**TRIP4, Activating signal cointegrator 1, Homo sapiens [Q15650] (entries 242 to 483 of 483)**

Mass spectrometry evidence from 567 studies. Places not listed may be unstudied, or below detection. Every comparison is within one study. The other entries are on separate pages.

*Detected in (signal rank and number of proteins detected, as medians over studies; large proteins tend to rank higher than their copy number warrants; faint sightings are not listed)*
* BT-474 cells  #3200 of 6100 (3 studies, 2900 to 3900)
* SW620 cells  #3400 of 6800 (3 studies, 3200 to 4500)
* A431 cells  #3700 of 8000 (2 studies, 3000 to 4400)
* gastric cancer cell lines  #3600 of 7500 (1 study)
* lung adenocarcinoma cells  #3500 of 7100 (2 studies, 2200 to 4800)
* RPMI-8226 cells  #3300 of 6200 (2 studies, 2600 to 4000)
* WaGa cells (Homo sapiens with Merkel cell polyomavirus)  #2700 of 4200 (1 study)
* Ishikawa cells  #3100 of 5400 (2 studies, 2700 to 3500)
* Huh7 cells  #3600 of 7500 (8 studies, middle half 3200 to 4100)
* Hs 578T cells  #3200 of 5600 (2 studies, 3000 to 3400)
* AsPC-1 cells  #3400 of 6700 (1 study)
* SK-N-BE(2) cells  #3400 of 6600 (2 studies, 3200 to 3600)
* SKM-1 cells  #3300 of 6000 (1 study)
* U937 cells  #3300 of 6100 (4 studies, 1700 to 3900)
* colon organoids  #3700 of 7500 (1 study)
* PLB-985 cells  #3300 of 5900 (1 study)
* SK-OV-3 cells  #2800 of 4400 (2 studies, 2500 to 3200)
* articular chondrocytes  #3600 of 7200 (1 study)
* iPSC-derived cardiomyocytes  #4000 of 8800 (2 studies, 3300 to 4600)
* HMy2.C1R cells  #3700 of 7700 (1 study)
* KG-1 cells  #3300 of 6000 (1 study)
* enteroids  #3400 of 6300 (1 study)
* pericytes  #3400 of 6500 (1 study)
* intermediate monocytes  #2700 of 4100 (1 study)
* pancreatic neuroendocrine neoplasm  #3600 of 7000 (1 study)
* MV4-11 cells  #3600 of 7000 (4 studies, 3000 to 4400)
* pancreatic tumor  #3900 of 8200 (2 studies, 3200 to 4600)
* leukemic stem/progenitor cells  #3800 of 7800 (1 study)
* SIG-M5 cells  #3300 of 5800 (1 study)
* colon goblet cells  #3500 of 6800 (1 study)
* tonsil  #3000 of 5000 (1 study)
* mobilized peripheral blood CD34+ cells  #3900 of 8300 (1 study)
* metastatic pancreatic ductal adenocarcinoma tumor  #3600 of 7000 (1 study)
* NBL-S cells  #2700 of 3900 (1 study)
* lung  #4100 of 8800 (3 studies, 2700 to 5100)
* MCF-7 cells  #3600 of 7000 (14 studies, middle half 2900 to 3800)
* coronary artery smooth muscle cells  #2800 of 4000 (1 study)
* pancreatic islets  #3600 of 6900 (1 study)
* pericytes (Homo sapiens with Severe acute respiratory syndrome coronavirus 2)  #3500 of 6500 (1 study)
* MDA-MB-231 cells  #3500 of 6500 (12 studies, middle half 2200 to 3900)
* 293T cells  #3800 of 7600 (1 study)
* patient-derived tumoroids  #3600 of 6600 (1 study)
* THP-1 cells (Homo sapiens with Semliki Forest virus)  #3100 of 4900 (1 study)
* melanoma  #3800 of 7400 (2 studies, 2700 to 4800)
* MDA-MB-231-LM2 cells  #3300 of 5600 (1 study)
* pericytes (Homo sapiens with Human immunodeficiency virus 1 with Severe acute respiratory syndrome coronavirus 2)  #3600 of 6500 (1 study)
* 293T cells (Homo sapiens with Severe acute respiratory syndrome coronavirus 2)  #3800 of 7600 (1 study)
* skin organoid epidermis  #3700 of 7100 (1 study)
* Kasumi-1 cells  #3400 of 5900 (1 study)
* iPSC-derived microglia  #3600 of 6700 (2 studies, 3300 to 4000)
* monocyte-derived macrophages  #3400 of 5800 (4 studies, 2300 to 4700)
* IMR-90 cells  #3800 of 7500 (1 study)
* PSN1 cells  #4200 of 8900 (1 study)
* glioma stem cells  #4100 of 8500 (2 studies, 3800 to 4400)
* GSC456 glioblastoma stem cells  #3700 of 7000 (1 study)
* MCF10A cells  #3800 of 7300 (4 studies, 3300 to 4300)
* U2OS cells  #3900 of 7500 (8 studies, middle half 3700 to 4600)
* OECM-1 cells  #3700 of 6700 (1 study)
* PC-3 cells  #3900 of 7500 (5 studies, 3600 to 4500)
* SK-MEL-2 cells  #3600 of 6600 (1 study)
* skin  #3100 of 4700 (1 study)
* lung tumor  #3400 of 5800 (2 studies, 3300 to 3600)
* 22Rv1 cells  #3600 of 6300 (4 studies, 3400 to 4400)
* naive T cells  #3300 of 5400 (1 study)
* 143B cells  #3000 of 4500 (1 study)
* BT-549 cells  #3900 of 7200 (2 studies, 3400 to 4300)
* peripheral blood AML blasts  #3400 of 5500 (1 study)
* transplanted colon organoids  #3700 of 6700 (1 study)
* LS1034 cells  #4100 of 7900 (1 study)
* KM12SM cells  #3700 of 6700 (1 study)
* OVCAR-8 cells  #3700 of 6300 (2 studies, 3300 to 4000)
* NB4 cells  #3500 of 6000 (1 study)
* Ewing sarcoma cells  #3900 of 7300 (1 study)
* pelvis  #3400 of 5400 (1 study)
* MEL202 R625G-DEG cells  #4100 of 7900 (1 study)
* HPAC cells  #3600 of 6100 (1 study)
* induced neurons  #4000 of 7600 (3 studies, 1900 to 4300)
* astrocytes  #3200 of 4800 (2 studies, 2500 to 3800)
* SK-N-BE(2) cells (Homo sapiens with Human alphaherpesvirus 3)  #3400 of 5600 (1 study)
* granulosa cells  #3500 of 5700 (1 study)
* liver  #4000 of 7500 (2 studies, 3300 to 4700)
* THP-1 macrophages  #3400 of 5500 (5 studies, 2200 to 3600)
* MFM223 and MDA-MB-231 cells  #3900 of 6900 (1 study)
* T47D cells  #3500 of 5700 (4 studies, 1000 to 4000)
* endothelial colony forming cells  #4200 of 8300 (1 study)
* peripheral blood mononuclear cells  #3700 of 6300 (3 studies, 3300 to 4200)
* KM12C cells  #3800 of 6800 (1 study)
* cultured cancer cells  #4300 of 8300 (1 study)
* DAOY cells  #3900 of 7000 (1 study)
* BE(2)-C cells  #4000 of 7400 (1 study)
* LM2 cells  #4000 of 7400 (1 study)
* synovial membrane  #3900 of 7000 (1 study)
* vertebra  #3600 of 5700 (1 study)
* left ventricle  #3700 of 6100 (2 studies, 2800 to 4600)
* neural progenitor cells  #4100 of 7500 (2 studies, 3900 to 4200)
* SCaBER cells  #3500 of 5400 (1 study)
* memory T cells  #3500 of 5500 (1 study)
* NT2-D1 cells  #3300 of 4800 (1 study)
* prostate cancer organoids  #4000 of 7100 (1 study)
* NCI-H292 cells  #3700 of 6000 (1 study)
* iPSC-derived astrocytes  #4000 of 6900 (3 studies, 2600 to 4200)
* Ramos cells  #3900 of 6600 (3 studies, 2900 to 3900)
* MOLT-4 cells  #3700 of 6100 (1 study)
* PNT1A cells  #3500 of 5300 (1 study)
* pancreas  #3800 of 6400 (3 studies, 2000 to 4500)
* craniopharyngioma  #3500 of 5300 (1 study)
* OV81.2 cells  #4100 of 7200 (1 study)
* head and neck squamous cell carcinoma tumor  #4700 of 9200 (1 study)
* AML cells  #3800 of 6000 (3 studies, 1500 to 4000)
* liver spheroids  #3800 of 5900 (1 study)
* AC16 cells  #3900 of 6500 (2 studies, 3300 to 4500)
* CaOV3 cells  #3500 of 5000 (1 study)
* NCI-H660 cells  #4800 of 9500 (1 study)
* HFF-1 cells (Homo sapiens with Human betaherpesvirus 5)  #3500 of 5100 (1 study)
* A549 cells (Homo sapiens with Influenza B virus)  #3600 of 5300 (1 study)
* testis  #3700 of 5700 (1 study)
* KYSE-270 cells  #4500 of 8300 (1 study)
* U1 cells (Homo sapiens with Human immunodeficiency virus 1)  #4000 of 6400 (1 study)
* MIA PaCa-2 cells  #4100 of 6800 (5 studies, 3400 to 5600)
* OE33 cells  #3700 of 5500 (1 study)
* LM3 cells  #3600 of 5300 (1 study)
* LNCaP cells  #4000 of 6600 (3 studies, 3400 to 4200)
* TT cells  #4500 of 8100 (1 study)
* Calu-3 cells (Homo sapiens with Severe acute respiratory syndrome coronavirus 2)  #4300 of 7400 (3 studies, 2700 to 4500)
* MAST109 cells  #4700 of 8700 (1 study)
* Flp-In 293 cells  #4400 of 7700 (1 study)
* organotypic epidermis  #4100 of 6700 (1 study)
* peripheral blood leukemia cells  #3700 of 5500 (1 study)
* breast tumor  #4100 of 6700 (1 study)
* CD8+ CAR-T cells  #4000 of 6400 (1 study)
* iPSC-derived cardiac cells  #4200 of 6800 (1 study)
* trophectoderm-like cells  #4700 of 8600 (1 study)
* astrocytes (Homo sapiens with Severe acute respiratory syndrome coronavirus 2)  #3800 of 5600 (1 study)
* OV231 cells  #4400 of 7200 (1 study)
* pelvis bone marrow  #3800 of 5500 (1 study)
* choroid plexus organoids  #4100 of 6300 (1 study)
* Mast97 cells  #4900 of 8700 (1 study)
* Calu-3 cells  #4500 of 7400 (2 studies, 4400 to 4600)
* cervical squamous cell carcinoma cells  #4200 of 6300 (1 study)
* iPSC-derived endothelial cells  #4300 of 6700 (1 study)
* pancreatic cancer cells  #4200 of 6300 (1 study)
* PEO1 cells  #4300 of 6300 (1 study)
* CD4+ T cells  #4700 of 7700 (2 studies, 4600 to 4800)
* HMC3 cells  #4900 of 8100 (2 studies, 4400 to 5300)
* DU145 cells  #4200 of 6000 (1 study)
* jejunal mucosa  #4400 of 6400 (1 study)
* KCNR cells  #5100 of 8700 (1 study)
* HEK293 Flp-In cells  #5100 of 8400 (1 study)
* H460 cells  #4500 of 6500 (1 study)
* ovarian tumor  #4800 of 7300 (3 studies, 2200 to 4900)
* LP-1 cells  #5100 of 8100 (1 study)
* thoracic aorta  #4700 of 6800 (1 study)
* COR-L24 cells  #5300 of 8500 (1 study)
* T-ALL cells  #5000 of 7500 (1 study)
* iPSC-derived retinal pigment epithelium  #5100 of 7600 (1 study)
* cerebral organoids  #5100 of 7800 (1 study)
* SW1463 cells  #5400 of 8600 (1 study)
* H441 cells  #5100 of 7600 (1 study)
* T-REx-293 cells  #5800 of 8900 (1 study)
* medulloblastoma  #5600 of 8200 (1 study)
* SEM cells  #5600 of 8100 (1 study)
* medulloblastoma tumor  #5600 of 8300 (1 study)

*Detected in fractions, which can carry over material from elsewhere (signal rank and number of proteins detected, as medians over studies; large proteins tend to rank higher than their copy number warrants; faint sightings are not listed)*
* RPE1 cells, chromatin  #790 of 4600 (1 study)
* pancreatic ductal adenocarcinoma cells, secretome  #650 of 3100 (1 study)
* fibroblasts, organelles (Homo sapiens with Murine respirovirus)  #1000 of 6700 (1 study)
* fibroblasts, organelles  #1000 of 6700 (1 study)
* Huh7 cells, cytoplasm  #1100 of 5700 (1 study)
* HEK293F cells, cytoplasm  #1300 of 5700 (1 study)
* fibroblasts, cytosol  #1800 of 6100 (1 study)
* engineered vascular tissue, ECM-enriched extract (guanidine)  #2100 of 7800 (1 study)
* fibroblasts, nucleus  #1900 of 6600 (1 study)
* fibroblasts, nucleus (Homo sapiens with Murine respirovirus)  #2000 of 6600 (1 study)

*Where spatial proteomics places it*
* nucleus  U2OS cells, NCI-H1975 cells, THP-1 cells, CFBE41o- cells

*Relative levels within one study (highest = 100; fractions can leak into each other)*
* foreskin fibroblasts 100, embryoid bodies 58, induced pluripotent stem cells 53
* SET-2 cells 100, MM6 cells 95, UT-7 cells 93, HEL92.1.7 cells 83, down to HL-60 cells 38
* SU.86.86 cells 100, TT cells 56, KYSE-270 cells 53, COR-L24 cells 38
* CAL-33 cells 100, SK-N-AS cells 84, HEK293T cells 62, Jurkat cells 47
* HuH-6 cells 100, Huh7 cells 90, HepG2 cells 85, Hep3B cells 77, down to PH5CH hepatocytes 48
* SW1990 cells 100, PANC-1 cells 99, AsPC-1 cells 89, HPAC cells 73, down to Panc 10.05 cells 37
* Huh-6 cells 100, Huh7 cells 90, HepG2 cells 84, Hep3B cells 76, down to PH5CH-LTm cells 35

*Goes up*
* triple-negative breast tumor vs matched adjacent non-tumor tissue [surgically resected breast tissue from patients with triple-negative breast cancer]: 1.8-fold (n=9)
* SARS-CoV-2 infection (24 h) vs mock [human Calu-3 cells]: 1.3-fold (n=3)
* induced hepatocytes vs iPSCs, both control [induced hepatocytes differentiated from human iPSCs in culture vs human induced pluripotent stem cells]: 1.6-fold (n=5)
* IFNγ plus LPS vs IL-4 (48 h) [macrophages differentiated from human induced pluripotent stem cells]: 1.5-fold (n=3)
* 10-fold excess cysteine vs complete medium (24 h) [human K562 cells]: 1.9-fold (n=4)
* hepatocellular carcinoma tumor vs adjacent non-tumor tissue [liver tissue from patients with hepatocellular carcinoma]: 2.3-fold (n=124)
* lung tumor vs normal tumor-adjacent tissue [lung tissue of non-small cell lung cancer patients]: 1.5-fold (n=25)
* TGF-β1 (10 days) vs untreated [human MCF10A cells]: 1.5-fold (n=2)
* long-term estrogen-deprived (LTED) vs parental, both serum-starved and unstimulated [human MCF7 breast cancer cells]: 1.6-fold (n=3)
* long-term estrogen-deprived (LTED) cells in their own estrogen-free medium vs parental cells in normal medium [human MCF7 breast cancer cells]: 1.6-fold (n=3)

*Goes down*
* 22Rv1 prostate cancer cells vs benign RWPE-1 cells, both in MEM [human 22Rv1 prostate cancer cells vs human RWPE-1 benign prostate epithelial cells]: 1.7-fold (n=3)
* RTCB knockout vs non-targeting control, both pre-treated with interferon alpha [human A549 lung adenocarcinoma cells pre-treated with interferon alpha]: 2.9-fold (n=4)
* cortical organoids (IDMA medium) vs undifferentiated iPSCs [10-week cortical organoids differentiated from human induced pluripotent stem cells vs human induced pluripotent stem cells (UCLiOO017-A-1 line)]: 8.2-fold (n=3)
* narciclasine (24 h) vs DMSO [human HMC3 microglial cells]: 1.5-fold (n=3)
* Ngn2-induced neurons (18 days) vs hiPSCs [human hiPSC-derived Ngn2-induced neurons vs human hiPSCs]: 2-fold (n=2)
* iPSC 201B7 vs parental dermal fibroblasts [human induced pluripotent stem cells 201B7 vs human dermal fibroblasts HDF1388 in culture]: 2.3-fold (n=3)
* day 14 of neuronal differentiation vs undifferentiated iPSCs [human KOLF2.1J iPSCs differentiated into neurons in culture]: 2-fold (n=5)
* day 21 of neuronal differentiation vs undifferentiated iPSCs [human KOLF2.1J iPSCs differentiated into neurons in culture]: 2.4-fold (n=5)
* day 28 of neuronal differentiation vs undifferentiated iPSCs [human KOLF2.1J iPSCs differentiated into neurons in culture]: 2.6-fold (n=5)
* CTCF degradation by IAA (48 h) vs untreated [human SEM B-cell acute lymphoblastic leukemia cells carrying an auxin-inducible degron on CTCF]: 1.5-fold (n=3)
* H2O2 (20 min) vs untreated [chromatin fraction of human U2OS cells]: 1.6-fold (n=4)
* H2O2 (60 min) vs untreated [chromatin fraction of human U2OS cells]: 1.7-fold (n=4)

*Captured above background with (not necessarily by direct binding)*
* HA-EDEM2 pull-down vs empty vector pull-down [anti-HA pull-downs from human A375 melanoma cells]: 7.4-fold (n=3)
* HA-SARS-CoV ORF9b pull-down vs control pull-down [anti-HA pull-downs from human A549 cells expressing HA-tagged viral proteins]: quantified only in SARS ORF9b (n=4)
* biotin labeling vs no biotin, both after bafilomycin A1 pretreatment [streptavidin pull-downs from human cells expressing miniTurbo-OPTN-GFP]: 5-fold (n=4)
* LNA phosphorothioate SSO pull-down vs beads alone [streptavidin bead pull-downs from lysates of differentiated human KM571 muscle cells]: quantified only in LNA SSO (n=3)
* 2'MOE phosphorothioate SSO pull-down vs beads alone [streptavidin bead pull-downs from lysates of differentiated human KM571 muscle cells]: quantified only in 2'MOE SSO (n=3)
* FLAG-TurboID-UPF1 vs FLAG-TurboID alone, in SMG7 knockout cells [streptavidin pull-downs of biotinylated proteins from human Flp-In T-REx 293 cells expressing FLAG-TurboID constructs]: quantified only in UPF1 SMG7 KO (n=3)
* FLAG-TurboID-UPF1 vs FLAG-TurboID alone, in SMG7 knockout cells with SMG5 knockdown [streptavidin pull-downs of biotinylated proteins from human Flp-In T-REx 293 cells expressing FLAG-TurboID constructs]: quantified only in UPF1 KO+SMG5 KD (n=3)
* RNA1.2 sense probe vs antisense probe [lncRNA RAP-MS pull-downs from human foreskin fibroblasts lytically infected with HCMV Toledo]: quantified only in RNA1.2 sense (n=2)
* RNA4.9 sense probe vs antisense probe [lncRNA RAP-MS pull-downs from human foreskin fibroblasts lytically infected with HCMV Toledo]: quantified only in RNA4.9 sense (n=2)
* TurboID-PARP7 pull-down vs parental cells without TurboID [streptavidin pull-downs of biotinylated proteins from human HAP1 cells]: quantified only in TurboID-PARP7 (n=3)
* ZCCHC4-GFP pull-down vs GFP alone [anti-GFP pull-downs from human HEK293 cells expressing ZCCHC4-GFP vs anti-GFP pull-downs from human HEK293 cells expressing GFP]: quantified only in ZCCHC4-GFP (n=6)
* wild-type FUBI-eS30-StHA pull-down vs HASt-GFP pull-down [StrepTactin pull-downs from human HEK293 Flp-In T-REx cells]: quantified only in FUBI-eS30 WT (n=3)
* RNPS1 C-terminal deletion-TurboID vs NLS-TurboID control [streptavidin pull-downs of biotinylated proteins from human HEK293 Flp-In T-REx cells expressing FLAG-TurboID constructs]: quantified only in RNPS1 DelC (n=4)
* TurboID-SCAPER pull-down vs untagged cells, both with combretastatin A4 [streptavidin pull-downs of biotinylated proteins from human Flp-In T-REx HEK293 cells]: 6.6-fold (n=2)
* anti-ADAR1 IP vs IgG IP [anti-ADAR1 pull-downs from human Flp-In T-REx 293 cells vs anti-IgG pull-downs from human Flp-In T-REx 293 cells]: quantified only in ADAR1 IP (n=6)
* HA-miniTurboID-DPP9 S730A pull-down vs cells without bait, both with thapsigargin [streptavidin pull-downs of biotinylated proteins from human HEK293 DPP9 knockout Flp-In T-REx cells]: 23-fold (n=2)
* TurboID-RNF10 (24 h) pull-down vs TurboID-eGFP (6 h induction) pull-down [streptavidin pull-downs of biotinylated proteins from human HEK293 Flp-In cells expressing TurboID-RNF10 vs streptavidin pull-downs of biotinylated proteins from human HEK293 Flp-In cells expressing TurboID-eGFP]: 2.3-fold (n=3)
* TRMT112-BirA* pull-down vs BirA* alone [BioID streptavidin pull-downs from human HEK293T cells]: 2.7-fold (n=5)
* HA-PRRC2B long pull-down vs HA-mCherry control [anti-HA pull-downs from human HEK293T cells transiently expressing HA-tagged proteins]: quantified only in PRRC2B long (n=4)
* anti-DCAF1 pull-down vs IgG pull-down, VPR08 (150)-treated cells [immunoprecipitates from human JJN3 myeloma cells]: quantified only in DCAF1 VPR08 150 (n=3)
* IFNAR2-TurboID vs Lyn11-GFP-TurboID, no IFN-α2 [streptavidin pull-downs of biotinylated proteins from human MRC-5/hTERT lung fibroblasts expressing TurboID fusions]: 20-fold (n=3)
* IFNAR2-TurboID vs Lyn11-GFP-TurboID, both with IFN-α2 for 20 min [streptavidin pull-downs of biotinylated proteins from human MRC-5/hTERT lung fibroblasts expressing TurboID fusions]: quantified only in IFNAR2 20 min (n=3)
* BirA-KINDLIN3 vs wild type, both with biotin [streptavidin pull-downs from human NB4 promyelocytic leukemia cells differentiated with ATRA for 7 days]: 3.2-fold (n=3)
* TurboID-TRIM52 pull-down vs TurboID-EGFP pull-down, both untreated [streptavidin pull-downs of biotinylated proteins from human RKO cells expressing TurboID-TRIM52 vs streptavidin pull-downs of biotinylated proteins from human RKO cells expressing TurboID-EGFP]: 2.1-fold (n=3)

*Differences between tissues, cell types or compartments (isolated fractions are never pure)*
* cancer-associated fibroblasts vs cancer cell lines [Homo sapiens]: 1.7-fold higher (n=3)
* nucleus vs cytosol, resting cells [Homo sapiens CD4+ T cells]: 3.1-fold lower (n=3)
* membrane/organelle fraction vs cytosol, resting cells [Homo sapiens CD4+ T cells]: 2.1-fold lower (n=3)
* fibroblasts vs iPSCs [Homo sapiens]: 1.9-fold higher (n=3)
* foreskin fibroblasts vs H9 embryonic stem cells [Homo sapiens]: 1.5-fold higher (n=3)
* HepG2 cells vs PH5CH hepatocytes [Homo sapiens]: 1.7-fold higher (n=3)
* KURAMOCHI vs NIHOVCAR3 cells [Homo sapiens]: 1.6-fold lower (n=6)
* RKO cells vs iPSCs [Homo sapiens]: 1.3-fold higher (n=3)

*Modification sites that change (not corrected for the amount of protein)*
* K88 acetylation (Q15650): MS-275 (3 µM, 24 h) vs untreated [human HAP1 cells]: 2.6-fold higher (n=3)
* S142 phosphorylation (Q15650): 30 min anti-IgM stimulation vs unstimulated, both with DMSO solvent [human BL-2 Burkitt lymphoma cells]: 1.5-fold higher (n=2)
* S142 phosphorylation (Q15650): vvDD-IL2 vaccinia virus infection vs mock [human PANC-1 pancreatic carcinoma cells]: 1.4-fold lower (n=4)
* S142 phosphorylation (Q15650): 4 days vs 0 min of differentiation [human pluripotent stem cells differentiating into cerebral organoids]: 1.7-fold lower (n=4)
* S142 phosphorylation (Q15650): 8 days vs 0 min of differentiation [human pluripotent stem cells differentiating into cerebral organoids]: 1.6-fold lower (n=4)
* S341 phosphorylation (Q15650): okadaic acid vs untreated [human retinal pigment epithelial cells]: 1.6-fold higher (n=3)
* T327 phosphorylation (Q15650): 10% serum (10 min) vs untreated [human BT-474 cells]: 4.3-fold lower (n=4)
* Y345 phosphotyrosine (Q15650): BTK L528W vs wild-type BTK, both DMSO-treated [human TMD8 lymphoma cells expressing BTK]: 1.7-fold higher (n=2)